== Arabidopsis thaliana Lysophospholipid acyltransferase LPEAT1 (LPEAT1) ==

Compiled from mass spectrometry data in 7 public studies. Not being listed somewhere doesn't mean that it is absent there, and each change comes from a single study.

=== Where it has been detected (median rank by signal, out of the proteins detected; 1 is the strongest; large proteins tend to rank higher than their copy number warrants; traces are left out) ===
- root: #1600 of 7600 (3 studies, 1100 to 2000)
- shoot: #2400 of 6100 (2 studies, 2400 to 2500)
- seedling: #3100 of 5400 (2 studies, 3000 to 3300)
- seed: #4000 of 7800 (1 study)
- whole plant: #6300 of 10000 (1 study)

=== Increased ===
- shoots of Arabidopsis thaliana seedlings; 48 h phosphate resupply vs continued phosphate starvation: 1.6× (n=4)